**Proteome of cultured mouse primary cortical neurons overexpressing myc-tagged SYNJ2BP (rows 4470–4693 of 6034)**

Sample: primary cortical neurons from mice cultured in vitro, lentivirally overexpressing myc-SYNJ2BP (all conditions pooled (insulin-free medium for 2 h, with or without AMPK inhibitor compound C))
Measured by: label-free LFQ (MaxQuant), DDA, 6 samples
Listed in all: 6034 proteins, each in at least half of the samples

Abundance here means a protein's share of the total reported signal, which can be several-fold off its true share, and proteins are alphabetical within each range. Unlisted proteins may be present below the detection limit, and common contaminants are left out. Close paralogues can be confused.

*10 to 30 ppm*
Gene	Name
Aatf	Protein AATF
Acot2	Acyl-coenzyme A thioesterase 2, mitochondrial
Acp6	Lysophosphatidic acid phosphatase type 6
Acvr1	Activin receptor type-1
Aftph	Aftiphilin
Agl	Glycogen debranching enzyme
Agtpbp1	Cytosolic carboxypeptidase 1
Aif1l	Allograft inflammatory factor 1-like
Aldh1a7	Aldehyde dehydrogenase, cytosolic 1
Anapc7	Anaphase-promoting complex subunit 7
Ankrd44	Serine/threonine-protein phosphatase 6 regulatory ankyrin repeat subunit B
Arfgap2	ADP-ribosylation factor GTPase-activating protein 2
Arfrp1	ADP-ribosylation factor-related protein 1
Arl2bp	ADP-ribosylation factor-like protein 2-binding protein
Arl6ip6	ADP-ribosylation factor-like protein 6-interacting protein 6
Arrb2	Beta-arrestin-2
Asap1	Arf-GAP with SH3 domain, ANK repeat and PH domain-containing protein 1
Asl	Argininosuccinate lyase
Ate1	Arginyl-tRNA--protein transferase 1
Atg9a	Autophagy-related protein 9A
B630019K06Rik	RIKEN cDNA B630019K06 gene
Bcas3	BCAS3 microtubule associated cell migration factor
Bicd2	Protein bicaudal D homolog 2
Bloc1s2	Biogenesis of lysosome-related organelles complex 1 subunit 2
Bltp3a	Bridge-like lipid transfer protein family member 3A
Bod1	Biorientation of chromosomes in cell division protein 1
Borcs8	BLOC-1-related complex subunit 8
Brms1l	Breast cancer metastasis-suppressor 1-like protein
Btaf1	B-TFIID TATA-box binding protein associated factor 1
Cbfb	Core-binding factor subunit beta
Cbx4	E3 SUMO-protein ligase CBX4
Ccdc12	Coiled-coil domain-containing protein 12
Cdk1	Cyclin-dependent kinase 1
Cdk13	Cyclin-dependent kinase 13
Celsr2	Cadherin EGF LAG seven-pass G-type receptor 2
Chkb	Choline/ethanolamine kinase
Clmp	CXADR-like membrane protein
Cog4	Conserved oligomeric Golgi complex subunit 4
Cog7	Conserved oligomeric Golgi complex subunit 7
Coq6	Ubiquinone biosynthesis monooxygenase COQ6, mitochondrial
Cox11	Cytochrome c oxidase assembly protein COX11, mitochondrial
Cpne5	Copine-5
Crebbp/Ep300	Histone lysine acetyltransferase CREBBP
Cryz	Quinone oxidoreductase
Ctsf	Cathepsin F
Ddhd1	Phospholipase DDHD1
Ddx52	Probable ATP-dependent RNA helicase DDX52
Dvl3	Segment polarity protein dishevelled homolog DVL-3
Dym	Dymeclin
Elapor2	Endosome/lysosome-associated apoptosis and autophagy regulator family member 2
Entpd5	Ectonucleoside triphosphate diphosphohydrolase 5
Ercc2	General transcription and DNA repair factor IIH helicase subunit XPD
Exosc10	Exosome complex component 10
Exosc8	Exosome complex component RRP43
Ext2	Exostosin-2
Faap100	Fanconi anemia core complex-associated protein 100
Fam234a	Protein FAM234A
Fbxl18	F-box and leucine-rich repeat protein 18
Fbxo3	F-box only protein 3
Fer	Tyrosine-protein kinase Fer
Foxred1	FAD-dependent oxidoreductase domain-containing protein 1
Ftsj3	pre-rRNA 2'-O-ribose RNA methyltransferase FTSJ3
Galc	Galactocerebrosidase
Gatad2a	Transcriptional repressor p66 alpha
Gfod1	Glucose-fructose oxidoreductase domain-containing protein 1
Glmp	Glycosylated lysosomal membrane protein
Gne	Bifunctional UDP-N-acetylglucosamine 2-epimerase/N-acetylmannosamine kinase
Gnl2	Nucleolar GTP-binding protein 2
Golga4	Golgin subfamily A member 4
Gramd1b	Protein Aster-B
Gria4	Glutamate receptor
Grid1	Glutamate receptor ionotropic, delta-1
Gsdme	Gasdermin-E
Gtf2f1	General transcription factor IIF subunit 1
Gtf3c2	General transcription factor 3C polypeptide 2
Gtf3c4	General transcription factor 3C polypeptide 4
Gtf3c5	General transcription factor 3C polypeptide 5
Hcn4	Potassium/sodium hyperpolarization-activated cyclic nucleotide-gated channel 4
Hdac4	Histone deacetylase 4
Hebp1	Heme-binding protein 1
Heca	Hdc homolog, cell cycle regulator
Hpf1	Histone PARylation factor 1
Igf2bp2	Insulin-like growth factor 2 mRNA-binding protein 2
Ikbkg	NF-kappa-B essential modulator
Ilk	Scaffold protein ILK
Inpp5a	Inositol polyphosphate-5-phosphatase A
Inpp5f	Phosphatidylinositide phosphatase SAC2
Ints12	Integrator complex subunit 12
IntS13	Integrator complex subunit 13
Ints14	Integrator complex subunit 14
Ints6	Integrator complex subunit 6
Ints9	Integrator complex subunit 9
Ip6k1	Inositol hexakisphosphate kinase 1
Itch	E3 ubiquitin-protein ligase Itchy
Ivns1abp	Influenza virus NS1A-binding protein homolog
Kat8	Histone acetyltransferase KAT8
Kbtbd2	Kelch repeat and BTB domain-containing protein 2
Kiaa2013	Uncharacterized protein KIAA2013
Klhl22	Kelch-like protein 22
Kri1	Protein KRI1 homolog
L3mbtl3	Lethal(3)malignant brain tumor-like protein 3
Lysmd1	LysM and putative peptidoglycan-binding domain-containing protein 1
Mad2l1	Mitotic spindle assembly checkpoint protein MAD2A
Manbal	Protein MANBAL
Map4k3	Mitogen-activated protein kinase kinase kinase kinase 3
Mapkap1	Target of rapamycin complex 2 subunit MAPKAP1
Mcm4	DNA replication licensing factor MCM4
Mcoln1	Mucolipin-1
Med4	Mediator of RNA polymerase II transcription subunit 4
Mfsd1	Lysosomal dipeptide transporter MFSD1
Mfsd8	Major facilitator superfamily domain-containing protein 8
Micu3	Calcium uptake protein 3, mitochondrial
Mocs2	Molybdopterin synthase sulfur carrier subunit
Morf4l2	Mortality factor 4-like protein 2
Mpp3	MAGUK p55 subfamily member 3
Mpv17	Mitochondrial inner membrane protein Mpv17
Msl1	Male-specific lethal 1 homolog
Mterf2	Transcription termination factor 2, mitochondrial
Mtmr1	Phosphatidylinositol-3-phosphate phosphatase MTMR1
Naga	Alpha-N-acetylgalactosaminidase
Nckipsd	NCK-interacting protein with SH3 domain
Ndnf	Protein NDNF
Neurod2	Neurogenic differentiation factor 2
Nfxl1	Nuclear transcription factor, X-box binding-like 1
Nfyc	Nuclear transcription factor Y subunit gamma
Nol11	Nucleolar protein 11
Nop9	Nucleolar protein 9
Nosip	Nitric oxide synthase-interacting protein
Nr2f2	COUP transcription factor 2
Nudt4	Diphosphoinositol polyphosphate phosphohydrolase 2
Nufip2	FMR1-interacting protein NUFIP2
Ophn1	Oligophrenin-1
Pam	Peptidyl-glycine alpha-amidating monooxygenase
Pcdhga12	Protocadherin gamma A12
Pdcl	Phosducin-like protein
Pde4d	3',5'-cyclic-AMP phosphodiesterase 4D
Pdia5	Protein disulfide-isomerase A5
Pdp2	[Pyruvate dehydrogenase [acetyl-transferring]]-phosphatase 2, mitochondrial
Pdzd11	PDZ domain-containing protein 11
Pex13	Peroxisomal membrane protein PEX13
Phf21a	PHD finger protein 21A
Phldb1	Pleckstrin homology-like domain family B member 1
Pias2	E3 SUMO-protein ligase PIAS2
Pls3	Plastin-3
Pnisr	Arginine/serine-rich protein PNISR
Pofut1	GDP-fucose protein O-fucosyltransferase 1
Poglut1	Protein O-glucosyltransferase 1
Poglut2	Protein O-glucosyltransferase 2
Pon2	Serum paraoxonase/arylesterase 2
Pphln1	Periphilin-1
Ppic	Peptidyl-prolyl cis-trans isomerase C
Ppil4	Peptidyl-prolyl cis-trans isomerase-like 4
Ppp1r12b	Protein phosphatase 1 regulatory subunit 12B
Ppp4r2	Serine/threonine-protein phosphatase 4 regulatory subunit 2
Prcp	Lysosomal Pro-X carboxypeptidase
Prdm2	PR domain zinc finger protein 2
Prickle2	Prickle-like protein 2
Prkaa1	5'-AMP-activated protein kinase catalytic subunit alpha-1
Prps2	Ribose-phosphate pyrophosphokinase 2
Prr3	Proline-rich protein 3
Qrsl1	Glutamyl-tRNA(Gln) amidotransferase subunit A, mitochondrial
Rabl3	Rab-like protein 3
Rai14	Ankycorbin
Rcor1	REST corepressor 1
Reps2	RalBP1-associated Eps domain-containing protein 2
Rfc4	Replication factor C subunit 4
Rfk	Riboflavin kinase
Rhog	Rho-related GTP-binding protein RhoG
Rlbp1	Retinaldehyde-binding protein 1
Rnft2	RING finger and transmembrane domain-containing protein 2
Rpa2	Replication protein A 32 kDa subunit
Rps6ka5	Ribosomal protein S6 kinase alpha-5
Rtn4r	Reticulon-4 receptor
Rufy1	RUN and FYVE domain-containing protein 1
S100a11	Protein S100-A11
Samd1	Sterile alpha motif domain-containing protein 1
Samd14	Sterile alpha motif domain-containing protein 14
Scaf11	SR-related CTD-associated factor 11
Scg5	Neuroendocrine protein 7B2
Selenos	Selenoprotein S
Sema4b	Semaphorin-4B
Serpinb6	Serpin B6
Sfswap	Splicing factor, suppressor of white-apricot homolog
Shprh	E3 ubiquitin-protein ligase SHPRH
Slc25a16	Solute carrier family 25 member 16
Slc25a27	Mitochondrial uncoupling protein 4
Slc25a36	Solute carrier family 25 member 36
Slc38a1	Sodium-coupled neutral amino acid symporter 1
Slc44a1	Choline transporter-like protein 1
Smarcad1	SWI/SNF-related matrix-associated actin-dependent regulator of chromatin subfamily A containing DEAD/H box 1
Smg8	Nonsense-mediated mRNA decay factor SMG8
Snx18	Sorting nexin-18
St8sia3	Alpha-N-acetylneuraminate alpha-2,8-sialyltransferase ST8SIA3
Stx17	Syntaxin-17
Tab3	TGF-beta-activated kinase 1 and MAP3K7-binding protein 3
Tbl1xr1	F-box-like/WD repeat-containing protein TBL1XR1
Tfb1m	Dimethyladenosine transferase 1, mitochondrial
Tmem163	Transmembrane protein 163
Tmem186	Transmembrane protein 186
Tmem254	Transmembrane protein 254
Tppp3	Tubulin polymerization-promoting protein family member 3
Trim35	E3 ubiquitin-protein ligase TRIM35
Trmu	Mitochondrial tRNA-specific 2-thiouridylase 1
Tsc1	Hamartin
Tub	Tubby protein
Uck1	Uridine-cytidine kinase 1
Unk	RING finger protein unkempt homolog
Upf2	Regulator of nonsense transcripts 2
Urb1	Nucleolar pre-ribosomal-associated protein 1
Urm1	Ubiquitin-related modifier 1
Utp3	Something about silencing protein 10
Vcam1	Vascular cell adhesion protein 1
Vps72	Vacuolar protein sorting-associated protein 72 homolog
Vps9d1	VPS9 domain-containing protein 1
Washc1	WASH complex subunit 1
Washc3	WASH complex subunit 3
Wdr20	WD repeat-containing protein 20
Wdr54	WD repeat-containing protein 54
Wnk3	Serine/threonine-protein kinase WNK3
Wwox	WW domain-containing oxidoreductase
Yif1a	Protein YIF1A
Zfp384	Zinc finger protein 384
Znf330	Zinc finger protein 330
Zscan21	Zinc finger and SCAN domain-containing protein 21